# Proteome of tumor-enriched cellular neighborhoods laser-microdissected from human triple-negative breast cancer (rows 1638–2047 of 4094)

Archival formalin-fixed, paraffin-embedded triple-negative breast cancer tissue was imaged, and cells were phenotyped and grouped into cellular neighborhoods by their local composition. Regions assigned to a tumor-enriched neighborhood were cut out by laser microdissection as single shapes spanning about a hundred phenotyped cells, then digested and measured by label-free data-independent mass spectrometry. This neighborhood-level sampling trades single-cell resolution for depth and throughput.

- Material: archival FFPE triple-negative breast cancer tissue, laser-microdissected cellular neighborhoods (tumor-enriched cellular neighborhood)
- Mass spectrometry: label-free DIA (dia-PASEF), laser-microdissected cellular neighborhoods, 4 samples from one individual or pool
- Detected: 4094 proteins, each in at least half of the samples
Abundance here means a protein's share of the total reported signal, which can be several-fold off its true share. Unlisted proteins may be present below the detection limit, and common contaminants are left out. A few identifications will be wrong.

Rho-related GTP-binding protein RhoG (RHOG): 84 ppm; Flap endonuclease 1 (FEN1): 84 ppm; Nuclear ubiquitous casein and cyclin-dependent kinase substrate 1 (NUCKS1): 84 ppm, found in 3 of 4; Tripeptidyl-peptidase 2 (TPP2): 84 ppm; Signal recognition particle receptor subunit alpha (SRPRA): 84 ppm; Heat shock 70 kDa protein 14 (HSPA14): 84 ppm, found in 3 of 4; Echinoderm microtubule-associated protein-like 2 (EML2): 84 ppm; RNA-binding protein 8A (RBM8A): 84 ppm, found in 3 of 4; Thyroid hormone receptor-associated protein 3 (THRAP3): 84 ppm; Lariat debranching enzyme (DBR1): 83 ppm, found in 3 of 4; 5'-nucleotidase domain-containing protein 2 (NT5DC2): 83 ppm; Aminoacyl tRNA synthase complex-interacting multifunctional protein 2 (AIMP2): 83 ppm; ATP-dependent RNA helicase DDX42 (DDX42): 83 ppm; RRP12-like protein (RRP12): 83 ppm; Vacuolar ATPase assembly integral membrane protein VMA21 (VMA21): 83 ppm; Cullin-1 (CUL1): 83 ppm; Regulation of nuclear pre-mRNA domain-containing protein 1B (RPRD1B): 83 ppm; Nucleolar protein 14 (NOP14): 83 ppm, found in 3 of 4; Protein LSM12 (LSM12): 83 ppm; Serum amyloid P-component (APCS): 83 ppm; A-kinase anchor protein 17A (AKAP17A): 82 ppm; Alpha-endosulfine (ENSA): 82 ppm, found in 3 of 4; Nesprin-2 (SYNE2): 82 ppm; L-aminoadipate-semialdehyde dehydrogenase-phosphopantetheinyl transferase (AASDHPPT): 82 ppm; Nuclear factor NF-kappa-B p100 subunit (NFKB2): 82 ppm; Propionyl-CoA carboxylase beta chain, mitochondrial (PCCB): 82 ppm; Rabankyrin-5 (ANKFY1): 82 ppm; Nuclear autoantigen Sp-100 (SP100): 82 ppm.
Ubiquitin carboxyl-terminal hydrolase 24 (USP24): 82 ppm; Zyxin (ZYX): 82 ppm; Ubiquitin carboxyl-terminal hydrolase isozyme L3 (UCHL3): 82 ppm, found in 3 of 4; Interferon regulatory factor 9 (IRF9): 81 ppm; Golgi resident protein GCP60 (ACBD3): 81 ppm; Long-chain-fatty-acid--CoA ligase 1 (ACSL1): 81 ppm; Peptidyl-prolyl cis-trans isomerase FKBP8 (FKBP8): 81 ppm; Translation initiation factor eIF2B subunit gamma (EIF2B3): 81 ppm; Protein Dr1 (DR1): 81 ppm; Prothrombin (F2): 81 ppm; Carnitine O-acetyltransferase (CRAT): 81 ppm; Prefoldin subunit 1 (PFDN1): 81 ppm; Tubulin-specific chaperone D (TBCD): 81 ppm; Coiled-coil domain-containing protein 124 (CCDC124): 81 ppm; CCR4-NOT transcription complex subunit 1 (CNOT1): 81 ppm; DNA-directed RNA polymerases I, II, and III subunit RPABC3 (POLR2H): 81 ppm; Sorting nexin-12 (SNX12): 81 ppm; Ras-related GTP-binding protein B (RRAGB): 81 ppm; EF-hand domain-containing protein D1 (EFHD1): 81 ppm; Cysteine and glycine-rich protein 1 (CSRP1): 81 ppm; Signal recognition particle 9 kDa protein (SRP9): 81 ppm, found in 3 of 4; Replication protein A 32 kDa subunit (RPA2): 81 ppm; AP-3 complex subunit delta-1 (AP3D1): 81 ppm; UPF0696 protein C11orf68 (C11orf68): 81 ppm, found in 3 of 4; von Willebrand factor A domain-containing protein 5A (VWA5A): 81 ppm; N-acetylgalactosamine kinase (GALK2): 81 ppm; Ubiquitin-conjugating enzyme E2 K (UBE2K): 81 ppm; Sorting nexin-27 (SNX27): 80 ppm.
Tumor necrosis factor receptor type 1-associated DEATH domain protein (TRADD): 80 ppm; Serine hydrolase RBBP9 (RBBP9): 80 ppm; Lipopolysaccharide-responsive and beige-like anchor protein (LRBA): 80 ppm; Alpha-taxilin (TXLNA): 80 ppm, found in 3 of 4; 3-ketodihydrosphingosine reductase (KDSR): 80 ppm; Ribosyldihydronicotinamide dehydrogenase [quinone] (NQO2): 80 ppm; Protein phosphatase 1A (PPM1A): 80 ppm, found in 3 of 4; Complement component C8 gamma chain (C8G): 80 ppm; Cytoplasmic dynein 1 light intermediate chain 2 (DYNC1LI2): 80 ppm; Adenylosuccinate lyase (ADSL): 80 ppm; tRNA (guanine(26)-N(2))-dimethyltransferase (TRMT1): 80 ppm; Acylglycerol kinase, mitochondrial (AGK): 80 ppm; Lysosomal acid glucosylceramidase (GBA1): 80 ppm; Exocyst complex component 4 (EXOC4): 80 ppm; Cytochrome b5 (CYB5A): 79 ppm; Large ribosomal subunit protein bL12m (MRPL12): 79 ppm; eEF1A lysine and N-terminal methyltransferase (METTL13): 79 ppm; Syntaxin-binding protein 2 (STXBP2): 79 ppm; Sigma non-opioid intracellular receptor 1 (SIGMAR1): 79 ppm; Ubiquitin-conjugating enzyme E2 D3 (UBE2D3): 79 ppm; SLIT-ROBO Rho GTPase-activating protein 2 (SRGAP2): 79 ppm; Mitochondrial dicarboxylate carrier (SLC25A10): 79 ppm; RNA-binding protein 12 (RBM12): 79 ppm; Queuine tRNA-ribosyltransferase catalytic subunit 1 (QTRT1): 79 ppm; Nuclear pore complex protein Nup214 (NUP214): 79 ppm; Complement C1s subcomponent (C1S): 79 ppm; SNW domain-containing protein 1 (SNW1): 78 ppm; Alpha-1,3-mannosyl-glycoprotein 2-beta-N-acetylglucosaminyltransferase (MGAT1): 78 ppm.
Chondroitin sulfate proteoglycan 4 (CSPG4): 78 ppm; Interferon-induced helicase C domain-containing protein 1 (IFIH1): 78 ppm; Dehydrogenase/reductase SDR family member 13 (DHRS13): 78 ppm; Alpha-2-HS-glycoprotein (AHSG): 78 ppm, found in 3 of 4; Suppressor of tumorigenicity 14 protein (ST14): 78 ppm; WD repeat-containing protein 18 (WDR18): 78 ppm; Charged multivesicular body protein 2a (CHMP2A): 78 ppm; Hepatoma-derived growth factor-related protein 2 (HDGFL2): 78 ppm; Band 4.1-like protein 3 (EPB41L3): 78 ppm; Unconventional myosin-Vb (MYO5B): 78 ppm; Large ribosomal subunit protein uL22 (RPL17): 78 ppm; Shiftless antiviral inhibitor of ribosomal frameshifting protein (SHFL): 78 ppm; Hsp70-binding protein 1 (HSPBP1): 78 ppm; mRNA turnover protein 4 homolog (MRTO4): 78 ppm; 2-5A-dependent ribonuclease (RNASEL): 78 ppm; Disks large homolog 1 (DLG1): 78 ppm; Aminopeptidase N (ANPEP): 77 ppm; Ubiquitin-conjugating enzyme E2 L3 (UBE2L3): 77 ppm; Ribosome biogenesis protein BOP1 (BOP1): 77 ppm, found in 3 of 4; ATP-dependent RNA helicase SUPV3L1, mitochondrial (SUPV3L1): 77 ppm; Ras-related protein Rab-9A (RAB9A): 77 ppm; Polypeptide N-acetylgalactosaminyltransferase 2 (GALNT2): 77 ppm, found in 3 of 4; Replication factor C subunit 4 (RFC4): 77 ppm; Signal recognition particle subunit SRP54 (SRP54): 77 ppm; Serpin B9 (SERPINB9): 77 ppm; Apolipoprotein A-II (APOA2): 77 ppm; Translin-associated protein X (TSNAX): 77 ppm; Protein PRRC2C (PRRC2C): 77 ppm, found in 3 of 4.
Apoptotic chromatin condensation inducer in the nucleus (ACIN1): 77 ppm; Protein transport protein Sec23A (SEC23A): 77 ppm; Cytosolic purine 5'-nucleotidase (NT5C2): 77 ppm; Titin (TTN): 77 ppm, found in 3 of 4; Large ribosomal subunit protein uL23m (MRPL23): 77 ppm; Protein enabled homolog (ENAH): 77 ppm; Dual specificity mitogen-activated protein kinase kinase 1 (MAP2K1): 76 ppm, found in 3 of 4; NEDD8-activating enzyme E1 catalytic subunit (UBA3): 76 ppm; 3',5'-cyclic-AMP phosphodiesterase 4D (PDE4D): 76 ppm; Receptor-type tyrosine-protein phosphatase F (PTPRF): 76 ppm; Band 4.1-like protein 2 (EPB41L2): 76 ppm; E3 ubiquitin-protein ligase TRIM22 (TRIM22): 76 ppm; Guanine nucleotide-binding protein-like 3 (GNL3): 76 ppm; Cysteine--tRNA ligase, cytoplasmic (CARS1): 76 ppm; Afadin (AFDN): 76 ppm; Acid ceramidase (ASAH1): 76 ppm; Complement C1q subcomponent subunit C (C1QC): 76 ppm; Elongin-B (ELOB): 76 ppm, found in 3 of 4; Brefeldin A-inhibited guanine nucleotide-exchange protein 1 (ARFGEF1): 76 ppm; Prominin-2 (PROM2): 76 ppm; Large ribosomal subunit protein mL43 (MRPL43): 76 ppm, found in 3 of 4; Propionyl-CoA carboxylase alpha chain, mitochondrial (PCCA): 76 ppm; Nuclear cap-binding protein subunit 1 (NCBP1): 76 ppm; Dihydropteridine reductase (QDPR): 76 ppm; Protein FAM136A (FAM136A): 76 ppm, found in 3 of 4; BTB/POZ domain-containing protein KCTD12 (KCTD12): 76 ppm; Sorting nexin-4 (SNX4): 75 ppm; Cysteine-rich protein 2 (CRIP2): 75 ppm, found in 3 of 4.
WD40 repeat-containing protein SMU1 (SMU1): 75 ppm; Rho GTPase-activating protein 1 (ARHGAP1): 75 ppm; Aldehyde dehydrogenase family 16 member A1 (ALDH16A1): 75 ppm, found in 3 of 4; Unconventional myosin-XVIIIa (MYO18A): 75 ppm; Prolyl 3-hydroxylase 1 (P3H1): 75 ppm; Protein PAXX (PAXX): 75 ppm; Palladin (PALLD): 75 ppm, found in 3 of 4; Cell division cycle and apoptosis regulator protein 1 (CCAR1): 75 ppm; Dual specificity mitogen-activated protein kinase kinase 2 (MAP2K2): 75 ppm; Protein SON (SON): 75 ppm; Amine oxidase [flavin-containing] B (MAOB): 75 ppm; DNA-directed RNA polymerase II subunit RPB2 (POLR2B): 75 ppm; Cleavage and polyadenylation specificity factor subunit 7 (CPSF7): 75 ppm; Translin (TSN): 75 ppm; NADH dehydrogenase [ubiquinone] iron-sulfur protein 7, mitochondrial (NDUFS7): 75 ppm; Endoplasmic reticulum transmembrane helix translocase (ATP13A1): 75 ppm; Guanine nucleotide-binding protein-like 1 (GNL1): 75 ppm; Ribosomal biogenesis protein LAS1L (LAS1L): 75 ppm; Cytoplasmic protein NCK2 (NCK2): 74 ppm; E3 SUMO-protein ligase RanBP2 (RANBP2): 74 ppm; Serine/threonine-protein kinase mTOR (MTOR): 74 ppm; Protein BRICK1 (BRK1): 74 ppm; Inositol-3-phosphate synthase 1 (ISYNA1): 74 ppm; Glutathione S-transferase Mu 3 (GSTM3): 74 ppm; Gem-associated protein 5 (GEMIN5): 74 ppm; SUMO-activating enzyme subunit 1 (SAE1): 74 ppm; Ras-related protein Rab-12 (RAB12): 74 ppm; Ubiquitin-like-conjugating enzyme ATG3 (ATG3): 74 ppm.
NPC intracellular cholesterol transporter 1 (NPC1): 74 ppm; Apolipoprotein B-100 (APOB): 74 ppm; Protein S100-A13 (S100A13): 74 ppm; DnaJ homolog subfamily C member 7 (DNAJC7): 74 ppm; Transcriptional repressor p66-beta (GATAD2B): 74 ppm, found in 3 of 4; U4/U6 small nuclear ribonucleoprotein Prp3 (PRPF3): 74 ppm; Peroxisomal membrane protein 11B (PEX11B): 74 ppm; Alpha-2-macroglobulin receptor-associated protein (LRPAP1): 74 ppm; UPF0488 protein C8orf33 (C8orf33): 74 ppm, found in 3 of 4; Nucleoporin SEH1 (SEH1L): 74 ppm, found in 3 of 4; Nuclear pore complex protein Nup98-Nup96 (NUP98): 73 ppm; Isocitrate dehydrogenase [NAD] subunit gamma, mitochondrial (IDH3G): 73 ppm; Tyrosine-protein phosphatase non-receptor type 6 (PTPN6): 73 ppm; Armadillo repeat-containing X-linked protein 3 (ARMCX3): 73 ppm; Endothelin-converting enzyme-like 1 (ECEL1): 73 ppm; Trafficking protein particle complex subunit 1 (TRAPPC1): 73 ppm; Selenoprotein H (SELENOH): 73 ppm; THO complex subunit 4 (ALYREF): 73 ppm; Ubiquitin domain-containing protein UBFD1 (UBFD1): 73 ppm; Protein AMBP (AMBP): 73 ppm; Conserved oligomeric Golgi complex subunit 8 (COG8): 73 ppm; Plexin-B2 (PLXNB2): 73 ppm; Apolipoprotein L2 (APOL2): 73 ppm; RelA-associated inhibitor (PPP1R13L): 73 ppm; Vasodilator-stimulated phosphoprotein (VASP): 73 ppm; Importin subunit alpha-5 (KPNA1): 73 ppm; CDK5 regulatory subunit-associated protein 3 (CDK5RAP3): 72 ppm; Nucleolar protein 16 (NOP16): 72 ppm.
Replication factor C subunit 5 (RFC5): 72 ppm; Tubulin-specific chaperone C (TBCC): 72 ppm; Forkhead box protein K1 (FOXK1): 72 ppm; Histone deacetylase complex subunit SAP18 (SAP18): 72 ppm; V-type proton ATPase subunit S1 (ATP6AP1): 72 ppm; Cullin-5 (CUL5): 72 ppm; Zinc finger transcription factor Trps1 (TRPS1): 72 ppm; AP-1 complex subunit mu-1 (AP1M1): 72 ppm; Dual specificity mitogen-activated protein kinase kinase 3 (MAP2K3): 72 ppm, found in 3 of 4; N-terminal kinase-like protein (SCYL1): 72 ppm; 28S rRNA (cytosine-C(5))-methyltransferase (NSUN5): 72 ppm; Inositol monophosphatase 1 (IMPA1): 72 ppm; PAT complex subunit CCDC47 (CCDC47): 72 ppm; Small ribosomal subunit protein uS7m (MRPS7): 72 ppm; Calponin-2 (CNN2): 72 ppm; Enoyl-[acyl-carrier-protein] reductase, mitochondrial (MECR): 72 ppm; Nectin-2 (NECTIN2): 72 ppm; Cleavage stimulation factor subunit 2 (CSTF2): 71 ppm; Exocyst complex component 1 (EXOC1): 71 ppm, found in 3 of 4; Armadillo repeat-containing protein 1 (ARMC1): 71 ppm; Grancalcin (GCA): 71 ppm; RNA 3'-terminal phosphate cyclase (RTCA): 71 ppm; ATP-dependent RNA helicase DDX18 (DDX18): 71 ppm; Putative WAS protein family homolog 3 (WASH3P/WASH2P): 71 ppm; Regulation of nuclear pre-mRNA domain-containing protein 1A (RPRD1A): 71 ppm, found in 3 of 4; THO complex subunit 1 (THOC1): 71 ppm; Putative hydrolase DDAH2 (DDAH2): 71 ppm; Hypoxanthine-guanine phosphoribosyltransferase (HPRT1): 71 ppm.
COP9 signalosome complex subunit 1 (GPS1): 71 ppm; Pseudouridylate synthase 7 homolog (PUS7): 71 ppm; EKC/KEOPS complex subunit TP53RK (TP53RK): 71 ppm; Retinol dehydrogenase 11 (RDH11): 71 ppm; 5-oxoprolinase (OPLAH): 71 ppm; Glycogen synthase kinase-3 beta (GSK3B): 70 ppm, found in 3 of 4; Protein PBDC1 (PBDC1): 70 ppm; Glyoxalase domain-containing protein 4 (GLOD4): 70 ppm; Contactin-5 (CNTN5): 70 ppm; Sickle tail protein homolog (KIAA1217): 70 ppm; ADP-ribosylation factor-like protein 1 (ARL1): 70 ppm; Persulfide dioxygenase ETHE1, mitochondrial (ETHE1): 70 ppm; Ferrochelatase, mitochondrial (FECH): 70 ppm; Aldo-keto reductase family 1 member B1 (AKR1B1): 70 ppm, found in 3 of 4; N-alpha-acetyltransferase 25, NatB auxiliary subunit (NAA25): 70 ppm; Rho guanine nucleotide exchange factor 1 (ARHGEF1): 70 ppm; PEST proteolytic signal-containing nuclear protein (PCNP): 70 ppm; Retinol dehydrogenase 10 (RDH10): 70 ppm; Ribosome biogenesis protein WDR12 (WDR12): 70 ppm, found in 3 of 4; THO complex subunit 2 (THOC2): 70 ppm; Sideroflexin-3 (SFXN3): 70 ppm; Oxygen-dependent coproporphyrinogen-III oxidase, mitochondrial (CPOX): 70 ppm; BAR/IMD domain-containing adapter protein 2-like 1 (BAIAP2L1): 70 ppm; Mimecan (OGN): 70 ppm; TBC1 domain family member 9B (TBC1D9B): 70 ppm; U6 snRNA-associated Sm-like protein LSm3 (LSM3): 70 ppm; Large ribosomal subunit protein eL21 (RPL21): 69 ppm; Disintegrin and metalloproteinase domain-containing protein 10 (ADAM10): 69 ppm.
Nuclear pore complex protein Nup205 (NUP205): 69 ppm; ADP-ribosylation factor 6 (ARF6): 69 ppm; Epiplakin (EPPK1): 69 ppm; CDGSH iron-sulfur domain-containing protein 2 (CISD2): 69 ppm; Actin-related protein 2/3 complex subunit 1A (ARPC1A): 69 ppm, found in 3 of 4; Calcium load-activated calcium channel (TMCO1): 69 ppm; Cathepsin B (CTSB): 69 ppm, found in 3 of 4; Conserved oligomeric Golgi complex subunit 1 (COG1): 69 ppm; Eukaryotic peptide chain release factor GTP-binding subunit ERF3A (GSPT1): 69 ppm; Thioredoxin-related transmembrane protein 4 (TMX4): 69 ppm; BolA-like protein 2 (BOLA2): 69 ppm; N-myc-interactor (NMI): 69 ppm, found in 3 of 4; Mitochondrial import inner membrane translocase subunit TIM44 (TIMM44): 69 ppm; Palmdelphin (PALMD): 69 ppm; Calcium uniporter protein, mitochondrial (MCU): 69 ppm, found in 3 of 4; Importin subunit alpha-7 (KPNA6): 69 ppm; Endoplasmic reticulum aminopeptidase 1 (ERAP1): 69 ppm; Phosphatidylserine lipase ABHD16A (ABHD16A): 69 ppm; H/ACA ribonucleoprotein complex subunit 1 (GAR1): 69 ppm; Phosphoribosyl pyrophosphate synthase-associated protein 1 (PRPSAP1): 68 ppm; Plexin-D1 (PLXND1): 68 ppm; Casein kinase II subunit alpha' (CSNK2A2): 68 ppm, found in 3 of 4; Inactive C-alpha-formylglycine-generating enzyme 2 (SUMF2): 68 ppm; ER membrane protein complex subunit 8 (EMC8): 68 ppm; Ganglioside GM2 activator (GM2A): 68 ppm, found in 3 of 4; RanBP-type and C3HC4-type zinc finger-containing protein 1 (RBCK1): 68 ppm; Epidermal growth factor receptor substrate 15 (EPS15): 68 ppm; Tetratricopeptide repeat protein 4 (TTC4): 68 ppm.
Protein O-GlcNAcase (OGA): 68 ppm, found in 3 of 4; Complement component 1 Q subcomponent-binding protein, mitochondrial (C1QBP): 68 ppm; ATP-citrate synthase (ACLY): 68 ppm; SH2/SH3 adapter protein NCK1 (NCK1): 68 ppm; Splicing factor U2AF 35 kDa subunit (U2AF1): 68 ppm; Transmembrane protein 214 (TMEM214): 68 ppm; Pyruvate dehydrogenase phosphatase regulatory subunit, mitochondrial (PDPR): 68 ppm; Retinoid-inducible serine carboxypeptidase (SCPEP1): 67 ppm; Methyl-CpG-binding domain protein 2 (MBD2): 67 ppm; Translation initiation factor eIF2B subunit alpha (EIF2B1): 67 ppm; Phospholysine phosphohistidine inorganic pyrophosphate phosphatase (LHPP): 67 ppm, found in 3 of 4; Glycylpeptide N-tetradecanoyltransferase 1 (NMT1): 67 ppm; Exosome RNA helicase MTR4 (MTREX): 67 ppm; Exosome complex component RRP41 (EXOSC4): 67 ppm; Disintegrin and metalloproteinase domain-containing protein 15 (ADAM15): 67 ppm; Focal adhesion kinase 1 (PTK2): 67 ppm; Jupiter microtubule associated homolog 2 (JPT2): 67 ppm; Exportin-T (XPOT): 67 ppm; Large ribosomal subunit protein bL21m (MRPL21): 67 ppm; Peptidyl-prolyl cis-trans isomerase NIMA-interacting 4 (PIN4): 67 ppm, found in 3 of 4; Vacuolar protein sorting-associated protein 4A (VPS4A): 67 ppm; Nidogen-1 (NID1): 67 ppm; Methionine--tRNA ligase, cytoplasmic (MARS1): 67 ppm; DNA polymerase beta (POLB): 66 ppm, found in 3 of 4; CAP-Gly domain-containing linker protein 1 (CLIP1): 66 ppm; PITH domain-containing protein 1 (PITHD1): 66 ppm; CD2 antigen cytoplasmic tail-binding protein 2 (CD2BP2): 66 ppm, found in 3 of 4; Threonine--tRNA ligase, mitochondrial (TARS2): 66 ppm.
DnaJ homolog subfamily C member 9 (DNAJC9): 66 ppm; Large ribosomal subunit protein mL50 (MRPL50): 66 ppm; Thymidine kinase, cytosolic (TK1): 66 ppm; Phosphatidylinositol transfer protein beta isoform (PITPNB): 66 ppm; U6 snRNA-associated Sm-like protein LSm8 (LSM8): 66 ppm; Mitochondrial fission factor (MFF): 66 ppm; Transcription elongation factor SPT5 (SUPT5H): 66 ppm; Brefeldin A-inhibited guanine nucleotide-exchange protein 2 (ARFGEF2): 66 ppm; Microtubule-actin cross-linking factor 1, isoforms 1/2/3/4/5 (MACF1): 66 ppm; COP9 signalosome complex subunit 2 (COPS2): 66 ppm; Optineurin (OPTN): 66 ppm; Cleavage and polyadenylation specificity factor subunit 3 (CPSF3): 66 ppm; Vacuolar protein sorting-associated protein 26B (VPS26B): 66 ppm; ATP-dependent clpX-like chaperone, mitochondrial (CLPX): 65 ppm; Fatty acid CoA ligase Acsl3 (ACSL3): 65 ppm; Uroporphyrinogen decarboxylase (UROD): 65 ppm; Pre-mRNA-processing factor 40 homolog A (PRPF40A): 65 ppm; YTH domain-containing family protein 2 (YTHDF2): 65 ppm; Heat shock factor protein 1 (HSF1): 65 ppm; Calcium-transporting ATPase type 2C member 1 (ATP2C1): 65 ppm; Beta-adrenergic receptor kinase 1 (GRK2): 65 ppm; Pterin-4-alpha-carbinolamine dehydratase (PCBD1): 65 ppm; AMP deaminase 2 (AMPD2): 65 ppm; General transcription factor 3C polypeptide 2 (GTF3C2): 65 ppm, found in 3 of 4; Lipopolysaccharide-binding protein (LBP): 65 ppm; Ephrin type-B receptor 4 (EPHB4): 65 ppm; Delta-1-pyrroline-5-carboxylate dehydrogenase, mitochondrial (ALDH4A1): 65 ppm, found in 3 of 4; Myeloid differentiation primary response protein MyD88 (MYD88): 65 ppm.
NEDD8-activating enzyme E1 regulatory subunit (NAE1): 65 ppm; TBC1 domain family member 24 (TBC1D24): 65 ppm; U5 small nuclear ribonucleoprotein 40 kDa protein (SNRNP40): 65 ppm; Actin-related protein 2/3 complex subunit 5-like protein (ARPC5L): 65 ppm; SWI/SNF-related matrix-associated actin-dependent regulator of chromatin subfamily D member 2 (SMARCD2): 65 ppm; Sterol 26-hydroxylase, mitochondrial (CYP27A1): 65 ppm; Carboxypeptidase A4 (CPA4): 65 ppm; Cdc42-interacting protein 4 (TRIP10): 65 ppm, found in 3 of 4; Syntaxin-17 (STX17): 64 ppm; Eukaryotic translation initiation factor 1A, Y-chromosomal (EIF1AY/EIF1AX): 64 ppm; D-beta-hydroxybutyrate dehydrogenase, mitochondrial (BDH1): 64 ppm; Protein phosphatase 1 regulatory subunit 12A (PPP1R12A): 64 ppm, found in 3 of 4; Torsin-1A (TOR1A): 64 ppm; Very-long-chain 3-oxoacyl-CoA reductase (HSD17B12): 64 ppm; Small ribosomal subunit protein uS2m (MRPS2): 64 ppm; Peroxisomal 2,4-dienoyl-CoA reductase [(3E)-enoyl-CoA-producing] (DECR2): 64 ppm; Splicing factor U2AF 65 kDa subunit (U2AF2): 64 ppm; Syntaxin-12 (STX12): 64 ppm; Mitogen-activated protein kinase 9 (MAPK9): 64 ppm, found in 3 of 4; Heme-binding protein 2 (HEBP2): 64 ppm; Protein kish-A (TMEM167A): 64 ppm; Stromal membrane-associated protein 1 (SMAP1): 64 ppm; SUN domain-containing protein 2 (SUN2): 64 ppm; Exosome complex component RRP4 (EXOSC2): 64 ppm; Pre-mRNA-splicing factor RBM22 (RBM22): 64 ppm, found in 3 of 4; Heme oxygenase 2 (HMOX2): 64 ppm; HCLS1-binding protein 3 (HS1BP3): 64 ppm; Signal recognition particle subunit SRP72 (SRP72): 64 ppm.
Metalloreductase STEAP4 (STEAP4): 64 ppm; Dermatopontin (DPT): 64 ppm, found in 3 of 4; F-box only protein 22 (FBXO22): 63 ppm; NADH dehydrogenase [ubiquinone] 1 beta subcomplex subunit 5, mitochondrial (NDUFB5): 63 ppm, found in 3 of 4; FAS-associated factor 1 (FAF1): 63 ppm; Nucleoredoxin (NXN): 63 ppm; Anamorsin (CIAPIN1): 63 ppm; von Willebrand factor A domain-containing protein 1 (VWA1): 63 ppm; DNA-directed RNA polymerase II subunit RPB1 (POLR2A): 63 ppm; Endothelial differentiation-related factor 1 (EDF1): 63 ppm; NADH dehydrogenase [ubiquinone] flavoprotein 2, mitochondrial (NDUFV2): 63 ppm; Putative E3 ubiquitin-protein ligase UBR7 (UBR7): 63 ppm; Parafibromin (CDC73): 63 ppm; Luc7-like protein 3 (LUC7L3): 63 ppm; Acid sphingomyelinase-like phosphodiesterase 3b (SMPDL3B): 63 ppm; Ras-related protein Rab-34 (RAB34): 63 ppm; CAAX prenyl protease 1 homolog (ZMPSTE24): 63 ppm; Integrator complex subunit 3 (INTS3): 63 ppm, found in 3 of 4; 1,4-alpha-glucan-branching enzyme (GBE1): 63 ppm; Ubiquitin carboxyl-terminal hydrolase 39 (USP39): 63 ppm; AP-1 complex subunit gamma-like 2 (AP1G2): 63 ppm; Tyrosine-protein phosphatase non-receptor type 2 (PTPN2): 63 ppm, found in 3 of 4; Disks large homolog 5 (DLG5): 63 ppm; Probable ATP-dependent RNA helicase DDX41 (DDX41): 63 ppm; Prefoldin subunit 4 (PFDN4): 62 ppm; N-acetyltaurine hydrolase (PTER): 62 ppm, found in 3 of 4; Nuclear protein localization protein 4 homolog (NPLOC4): 62 ppm; THUMP domain-containing protein 1 (THUMPD1): 62 ppm.
Protein scribble homolog (SCRIB): 62 ppm; GPI-anchor transamidase component GPAA1 (GPAA1): 62 ppm; Monofunctional C1-tetrahydrofolate synthase, mitochondrial (MTHFD1L): 62 ppm; Diphosphoinositol polyphosphate phosphohydrolase 2 (NUDT4): 62 ppm; Tyrosine-protein phosphatase non-receptor type 23 (PTPN23): 62 ppm; Dihydropyrimidinase-related protein 3 (DPYSL3): 62 ppm, found in 3 of 4; Integrin beta-2 (ITGB2): 62 ppm; NADH dehydrogenase [ubiquinone] 1 alpha subcomplex subunit 10, mitochondrial (NDUFA10): 62 ppm; Clathrin interactor 1 (CLINT1): 62 ppm; GTPase-activating protein and VPS9 domain-containing protein 1 (GAPVD1): 62 ppm; E3 ubiquitin-protein ligase HUWE1 (HUWE1): 62 ppm; Pre-mRNA-splicing factor SYF1 (XAB2): 62 ppm; Putative lipid scramblase CLPTM1 (CLPTM1): 62 ppm, found in 3 of 4; Chondroitin sulfate glucuronyltransferase (CHPF2): 62 ppm; ER membrane protein complex subunit 4 (EMC4): 62 ppm; COMM domain-containing protein 2 (COMMD2): 62 ppm, found in 3 of 4; Serine/threonine-protein phosphatase 2A activator (PTPA): 62 ppm; Galactose-1-phosphate uridylyltransferase (GALT): 62 ppm, found in 2 of 4.